Proteins enriched with a 177 bp repeat-binding TALE over an ingi retrotransposon-binding TALE in Trypanosoma brucei

Two synthetic YFP-tagged TALE DNA-binding proteins were expressed in the nucleus of bloodstream-form Trypanosoma brucei Lister 427 cells. One targets the 177 bp repeats of the intermediate-sized and mini-chromosomes, and the other targets ingi-related retrotransposon repeats. Each was pulled down with anti-GFP beads. Comparing the two chromatin-bound TALEs reduces the proteins that both fusions pull down alike. Trypanosome kinetochores have a divergent CENP-A and lack most conventional kinetochore proteins, relying instead on kinetoplastid-specific KKT proteins.

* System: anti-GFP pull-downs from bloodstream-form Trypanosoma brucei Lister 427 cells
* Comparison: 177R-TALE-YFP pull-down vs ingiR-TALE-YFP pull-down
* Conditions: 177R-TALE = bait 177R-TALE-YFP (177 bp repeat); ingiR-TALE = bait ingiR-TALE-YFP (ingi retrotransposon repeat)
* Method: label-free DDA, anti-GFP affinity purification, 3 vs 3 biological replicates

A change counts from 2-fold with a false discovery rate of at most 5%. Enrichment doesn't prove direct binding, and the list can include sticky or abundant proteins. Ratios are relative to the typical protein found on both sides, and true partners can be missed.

Of 614 proteins compared, 16 were enriched.

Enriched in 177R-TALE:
gene	protein id	protein name	factor	consistent replicates
Tb11.01.2290	Q383M7	Protein kinase, putative	140×	3/3
Tb09.211.2970	Q38DK9	Structural maintenance of chromosomes protein	71×	3/3
Tb11.01.4230	Q382U0	Protein kinase, putative	9×	3/3

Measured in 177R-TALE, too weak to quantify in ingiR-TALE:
symbol	protein id	description	replicates detected
Tb10.70.0500	Q38AX3	Kinetoplastid kinetochore protein 1	3/3
Tb927.8.1150	Q57VN9	RAB6-interacting golgin	3/3
Tb927.4.5110	Q584J5	Kinetoplastid kinetochore protein 8	3/3
Tb927.7.2110	Q57V00	Kinetoplastid kinetochore protein 11	3/3
Tb927.7.6900	Q57XR0	Double-strand-break repair protein rad21 homolog, putative	3/3
Tb11.01.0330	Q384J7	Protein kinase, putative	3/3
Tb927.6.1210	Q585C6	Kinetoplastid kinetochore protein 6	3/3
Tb09.160.0340	Q38G07	BRCT domain-containing protein	3/3
Tb927.8.3680	Q580Y8	BRCT domain-containing protein	3/3
Tb927.6.4820	Q586F4	Uncharacterized protein	3/3
Tb10.70.3050	Q38BI0	Uncharacterized protein	3/3
Tb11.03.0115	Q387F0	Kinetoplastid kinetochore protein 16	3/3
Tb927.7.6630	Q57Y66	Uncharacterized protein	3/3

Kinetoplastid kinetochore proteins KKT1, KKT6, KKT8, KKT11 and KKT16 are detected only with the 177 bp repeat TALE. A structural maintenance of chromosomes protein and a Rad21 homologue are also enriched, which could reflect cohesin or a related complex. Several putative protein kinases and BRCT-domain proteins accompany them.